**Mus musculus Uvrag (UV radiation resistance-associated protein)**

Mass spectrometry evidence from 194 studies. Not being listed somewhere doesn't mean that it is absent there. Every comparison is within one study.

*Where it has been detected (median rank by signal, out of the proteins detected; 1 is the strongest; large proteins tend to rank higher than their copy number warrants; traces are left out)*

- Hepa 1-6 cells — no. 820 of 7800 (1 study)
- forearm bone — no. 860 of 6400 (1 study)
- femur — no. 880 of 6200 (1 study)
- inhibitory forebrain neurons — no. 730 of 3800 (1 study)
- immortalized macrophages — no. 1100 of 4900 (1 study)
- pelvis — no. 1200 of 6100 (1 study)
- visceral adipose tissue — no. 1800 of 8700 (1 study)
- subcutaneous adipose tissue — no. 1800 of 8700 (1 study)
- B cells — no. 1600 of 6800 (2 studies, 930 to 2400)
- spinal cord macrophages — no. 1800 of 8400 (1 study)
- late 2-cell embryo — no. 1500 of 5200 (2 studies, 1400 to 1600)
- late 1-cell embryo — no. 1600 of 5200 (2 studies, 1400 to 1800)
- calvaria — no. 1500 of 4600 (1 study)
- MII oocytes — no. 1600 of 5200 (2 studies, 1300 to 2000)
- 8-cell embryo — no. 1500 of 3900 (2 studies, 1300 to 1600)
- 4-cell embryo — no. 1400 of 3600 (2 studies, 1400 to 1500)
- cortical astrocytes — no. 2000 of 6500 (1 study)
- MIN6 cells — no. 2300 of 8300 (1 study)
- aorta — no. 1800 of 4800 (1 study)
- B16-F10 cells — no. 2200 of 7400 (1 study)
- liver sinusoidal endothelial cells — no. 2100 of 6500 (1 study)
- ML-1 cells — no. 2400 of 7000 (1 study)
- marginal zone B cells — no. 2000 of 4900 (1 study)
- splenic marginal zone B cells — no. 2000 of 4900 (1 study)
- N9 microglia — no. 2400 of 6300 (1 study)
- spleen B cells — no. 2300 of 5900 (2 studies, 2000 to 2600)
- NSC-34 cells — no. 2400 of 6300 (1 study)
- brown adipose tissue — no. 2500 of 6600 (2 studies, 2200 to 2800)
- activated B cells — no. 2700 of 7800 (2 studies, 2000 to 3400)
- cortical neurons — no. 2900 of 8600 (1 study)
- midbrain — no. 2200 of 5100 (1 study)
- full-grown oocytes — no. 2000 of 3800 (2 studies, 1300 to 2600)
- oocytes — no. 1900 of 3700 (3 studies, 1900 to 3800)
- striatum — no. 2700 of 7200 (4 studies, 2100 to 4000)
- brain endothelial cells — no. 2400 of 5200 (2 studies, 820 to 3900)
- podocytes — no. 2900 of 7400 (1 study)
- naive CD4+ T cells — no. 2200 of 4200 (2 studies, 1900 to 2500)
- thalamus — no. 3300 of 8800 (1 study)
- glomeruli — no. 3400 of 9700 (1 study)
- primary neurons — no. 3400 of 9200 (1 study)
- preosteoclasts — no. 2600 of 5600 (1 study)
- lung fibroblasts — no. 3000 of 7100 (1 study)
- frontal cortex — no. 2700 of 5400 (2 studies, 2600 to 2700)
- lung — no. 3300 of 7900 (7 studies, 2100 to 5400)
- cancer-associated fibroblasts — no. 2700 of 5500 (1 study)
- hepatocytes — no. 2700 of 5400 (2 studies, 2100 to 3400)
- lymph node T cells — no. 3100 of 7000 (1 study)
- blastocyst — no. 2500 of 4400 (3 studies, 1600 to 2700)
- skeletal muscle — no. 2900 of 5100 (2 studies, 2200 to 3600)
- RAW264.7 cells — no. 3200 of 6200 (1 study)
- brain — no. 3400 of 6900 (14 studies, middle half 3000 to 3600)
- pancreatic islets — no. 3700 of 8400 (3 studies, 730 to 4500)
- liver endothelial cells — no. 2600 of 4100 (1 study)
- J774A.1 cells — no. 3200 of 5900 (1 study)
- bone marrow-derived macrophages — no. 3300 of 6400 (4 studies, 2600 to 3700)
- cerebellum — no. 3400 of 6700 (4 studies, 2600 to 4000)
- CD8+ T cells — no. 3500 of 7100 (7 studies, 2200 to 4900)
- mast cells — no. 3400 of 6600 (1 study)
- cerebral cortex — no. 3400 of 6900 (4 studies, 2900 to 4900)
- immortalized bone marrow-derived macrophages — no. 3300 of 6300 (1 study)
- BMA3.1A7 cells — no. 3100 of 5500 (1 study)
- dorsal root ganglion — no. 4000 of 8800 (2 studies, 3100 to 4800)
- prefrontal cortex — no. 3400 of 6300 (2 studies)
- CD4+ T cells — no. 3600 of 7200 (4 studies, 2800 to 4300)
- splenic red pulp macrophages — no. 3500 of 6400 (1 study)
- hippocampus — no. 3100 of 5200 (11 studies, middle half 2500 to 3400)
- microglia — no. 3700 of 7200 (4 studies, 2400 to 4900)
- thoracic aorta — no. 3900 of 7900 (1 study)
- bone marrow neutrophils — no. 2900 of 4200 (1 study)
- nucleus accumbens — no. 3200 of 5400 (1 study)
- kidney glomerulus — no. 4200 of 8800 (1 study)
- tenocytes — no. 3600 of 6200 (1 study)
- NIH-3T3 cells — no. 3800 of 6800 (3 studies, 1600 to 4200)
- liver — no. 3700 of 6700 (18 studies, middle half 3000 to 4300)
- Th2 cells — no. 3900 of 7100 (1 study)
- spermatocytes — no. 3900 of 7000 (1 study)
- naive CD8+ T cells — no. 3200 of 4700 (2 studies, 2900 to 3400)
- peritoneal macrophages — no. 3800 of 6800 (1 study)
- blood myeloid cells — no. 3600 of 6000 (1 study)
- peritoneal exudate cells — no. 3200 of 4700 (1 study)
- cytotoxic T cells — no. 3800 of 6600 (1 study)
- subcutaneous white adipose tissue — no. 3900 of 6900 (2 studies, 3600 to 4200)
- kidney — no. 4500 of 9200 (2 studies, 3900 to 5100)
- IMG microglial cells — no. 4200 of 7700 (2 studies, 3800 to 4700)
- ovary — no. 3700 of 5900 (1 study)
- embryonic fibroblasts — no. 4000 of 6800 (7 studies, 1300 to 5000)
- spleen — no. 4300 of 7800 (8 studies, middle half 3900 to 4900)
- hematopoietic progenitor cells — no. 4000 of 6600 (1 study)
- sciatic nerve — no. 4100 of 6800 (2 studies, 3800 to 4300)
- AML cells — no. 3700 of 5600 (1 study)
- MutuDC cells — no. 4000 of 6400 (1 study)
- bone marrow inflammatory monocytes — no. 4100 of 6700 (1 study)
- blood progenitor cells — no. 4500 of 8300 (1 study)
- forebrain — no. 4400 of 7600 (1 study)
- γδT17 cells — no. 3900 of 6100 (1 study)
- pancreas — no. 4500 of 7900 (1 study)
- epididymal white adipose tissue — no. 4000 of 6200 (3 studies, 3100 to 4200)
- testis — no. 4700 of 8400 (3 studies, 3200 to 5600)
- BV-2 cells — no. 4700 of 8100 (1 study)
- C2C12 cells — no. 4400 of 7200 (1 study)
- kidney tubules — no. 4000 of 6100 (2 studies, 3500 to 4600)
- hepatoma cells — no. 4800 of 8600 (1 study)
- colon — no. 4900 of 8800 (3 studies, 130 to 6900)
- gonadal white adipocytes — no. 4700 of 7600 (1 study)
- cultured microglia — no. 4600 of 7000 (1 study)
- neuroblastoma tumor — no. 5000 of 8200 (2 studies, 4200 to 5800)
- T cells — no. 4500 of 6800 (2 studies, 3900 to 5200)
- spermatogonia — no. 4800 of 7300 (1 study)
- bone marrow — no. 5000 of 7600 (2 studies, 4300 to 5600)
- round spermatids — no. 4800 of 7000 (1 study)
- hypothalamus — no. 4900 of 7100 (3 studies, 3800 to 4900)

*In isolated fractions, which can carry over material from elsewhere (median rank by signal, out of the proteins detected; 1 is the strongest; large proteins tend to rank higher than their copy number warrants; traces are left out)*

- lung, nuclear extract — no. 920 of 7400 (1 study)
- cerebral cortex, cytosol — no. 1200 of 8200 (1 study)
- kidney, nuclear extract — no. 1100 of 7200 (1 study)
- hippocampus, cytosol — no. 1200 of 7800 (1 study)
- cerebral cortex, synaptosomes — no. 1300 of 8100 (1 study)
- hippocampus, synaptosomes — no. 1600 of 8100 (1 study)
- bone marrow, cytoplasm — no. 1600 of 7300 (1 study)
- liver, nuclear extract — no. 1700 of 6500 (1 study)

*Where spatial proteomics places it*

- cytoplasm — liver

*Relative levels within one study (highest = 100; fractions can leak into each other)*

- MII oocytes 100, 8-cell embryo 100, late 2-cell embryo 94, late 1-cell embryo 90, down to blastocyst 49

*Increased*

- rapamycin vs no rapamycin, both with anti-IgM + anti-CD40 + IL-4, in primary B cells from mouse lymph nodes, activated in culture: 2× (n=3)
- 4 weeks vs 1 week of age, in brain of C57BL/6J mice: 1.9× (n=9)
- 32 °C vs 37 °C, both in 350 mOsm/l medium, in quiescent primary lung fibroblasts from mice, grown to confluence in culture: 1.3× (n=2)
- postnatal day 15 vs day 10, in oocytes isolated from mouse ovaries: 3× (n=6)
- Ube2h conditional knockout (Vav1-Cre) vs wild type, in sorted blood reticulocytes of mice: 1.5× (n=3)
- Maea conditional knockout (Vav1-Cre) vs wild type, in sorted blood reticulocytes of mice: 1.6× (n=2)
- 4 weeks vs 1 week of age, in spleen of C57BL/6J mice: 1.6× (n=10)

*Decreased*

- LPS + IL-4 stimulation vs naive, in primary B cells from mouse lymph nodes, activated in culture: 1.6× (n=3)
- activated vs naive, in primary B cells from mouse lymph nodes: 1.8× (n=3)
- LPS and IL-4 (24 h) vs naive, in CD19+ B cells sorted from lymph nodes of adult C57BL/6 mice: 1.7× (n=3)
- anti-IgM (40 h) vs naive, in B cells purified from lymph nodes of adult C57BL/6 mice: 1.8× (n=3)
- anti-IgM + anti-CD40 (40 h) vs naive, in B cells purified from lymph nodes of adult C57BL/6 mice: 1.8× (n=3)
- anti-IgM + anti-CD40 + IL-4 (40 h) vs naive, in B cells purified from lymph nodes of adult C57BL/6 mice: 1.8× (n=3)
- anti-IgM + IL-4 (40 h) vs naive, in B cells purified from lymph nodes of adult C57BL/6 mice: 1.7× (n=3)
- mTOR inhibitor (5 days) vs normal E4.5, in single pre-implantation mouse embryos: 1.9× (n=4)
- day 3 vs day 0 of reprogramming, CYLD-deficient, in mouse embryonic fibroblasts and early iPSC colonies during reprogramming with Yamanaka factors: 13× (n=3)
- LPS (6 h) vs untreated, in immortalized mouse macrophages (wild type): 1.7× (n=3)
- 4F mini-oocytes (day 21) vs in vivo fully grown oocytes, in oocyte-like cells (mini-oocytes) induced in culture from mouse embryonic stem cells vs fully grown oocytes collected from ovaries of mice: 5.5× (n=3)
- 8F mini-oocytes (day 21) vs in vivo fully grown oocytes, in oocyte-like cells (mini-oocytes) induced in culture from mouse embryonic stem cells vs fully grown oocytes collected from ovaries of mice: 5.4× (n=3)
- IFN-γ and LPS (24 h) vs untreated, in mouse RAW264.7 macrophage cell line: 3× (n=3, technical repeats)
- old (20 months) vs young (3 months), in right ventricle of male C57BL/6J mice: 2.1× (n=5)
- CAG-TFAM overexpression vs control, in skeletal muscle of C57BL/6N mice: 3.8× (n=4)

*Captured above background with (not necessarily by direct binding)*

- TMEM192-3xHA anti-HA LysoIP vs untagged background, cells expressing human APOE4, in anti-HA lysosome immunoprecipitates from mouse Neuro-2a neuroblastoma cells: 29× (n=3)

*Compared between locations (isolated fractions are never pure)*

- kidney vs brain, in Mus musculus: 1.7× lower (n=2)
- kidney vs liver, ZT4, in Mus musculus nuclear extract: 1.8× higher (n=3)
- liver vs brain, in Mus musculus: 1.6× lower (n=2)
- lung vs liver, ZT7, in Mus musculus nuclear extract: 2.1× higher (n=3)
- pDC vs cDC1, in Mus musculus: 2.4× higher (n=4)

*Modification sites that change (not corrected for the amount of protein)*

- S492 phosphorylation (Q8K245): insulin stimulation vs no insulin, both untreated, in 3T3-L1 adipocytes differentiated in culture from fibroblasts: quantified only in control insulin (n=4)
- S497 phosphorylation (Q8K245): insulin (100 nM, 10 min) vs no insulin, in dexamethasone-treated cells, in mouse 3T3-L1 adipocytes differentiated in culture: 1.6× higher (n=4)
- S497 phosphorylation (Q8K245): dexamethasone vs untreated, both insulin-stimulated, in mouse 3T3-L1 adipocytes differentiated in culture: 1.7× lower (n=4)
- S497 phosphorylation (Q8K245): dexamethasone vs untreated, both unstimulated, in mouse 3T3-L1 adipocytes differentiated in culture: 1.9× lower (n=4)
- S497 phosphorylation (Q8K245): Ybx1 shRNA knockdown vs non-targeting shRNA, in mouse Ba/F3 pro-B cells expressing JAK2 V617F: 1.9× higher (n=4)
- S497 phosphorylation (Q8K245): HBSS starvation (1 h) vs fed DMEM, in ULK1-re-expressing cells, in ULK1/ULK2 double knockout mouse embryonic fibroblasts: 1.6× lower (n=5)
- S497 phosphorylation (Q8K245): long-acting glucagon analogue vs vehicle, chow diet, in liver of mice: 1.5× lower (n=4)
- S508 phosphorylation (Q8K245): JAK2 V617F vs wild-type JAK2, both untreated, in mouse Ba/F3 pro-B cells expressing JAK2: 2× lower (n=4)
- S508 phosphorylation (Q8K245): EPO vs untreated, wild-type JAK2, in mouse Ba/F3 pro-B cells expressing JAK2: 2.4× higher (n=4)
- S549 phosphorylation (Q8K245): insulin stimulation vs no insulin, both untreated, in 3T3-L1 adipocytes differentiated in culture from fibroblasts: 2.7× higher (n=4)
- S549 phosphorylation (Q8K245): insulin (100 nM, 10 min) vs no insulin, in control cells, in mouse 3T3-L1 adipocytes differentiated in culture: 2.5× higher (n=6)
- S549 phosphorylation (Q8K245): quizartinib (24 h) vs untreated, in mouse Ba/F3 cells expressing FLT3-ITD with the insertion in the juxtamembrane domain: 2.2× lower (n=4)
- S549 phosphorylation (Q8K245): HBSS starvation (1 h) vs fed DMEM, in ULK1-re-expressing cells, in ULK1/ULK2 double knockout mouse embryonic fibroblasts: 2.3× lower (n=5)
- S549 phosphorylation (Q8K245): 450 mOsm/l medium vs 350 mOsm/l control, both at 37 °C, in quiescent primary lung fibroblasts from mice, grown to confluence in culture: 1.4× higher (n=2)
- S549 phosphorylation (Q8K245): 32 °C vs 37 °C, both in 350 mOsm/l medium, in quiescent primary lung fibroblasts from mice, grown to confluence in culture: 1.4× lower (n=2)
- T517 phosphorylation (Q8K245): HBSS starvation (1 h) vs fed DMEM, in ULK1-re-expressing cells, in ULK1/ULK2 double knockout mouse embryonic fibroblasts: 3.4× lower (n=5)
- Y522 phosphorylation (Q8K245): insulin (100 nM, 10 min) vs no insulin, in MPQ-treated cells, in mouse 3T3-L1 adipocytes differentiated in culture: 3× higher (n=4)
- Y522 phosphorylation (Q8K245): insulin (100 nM, 10 min) vs no insulin, in antimycin A-treated cells, in mouse 3T3-L1 adipocytes differentiated in culture: 7.5× higher (n=4)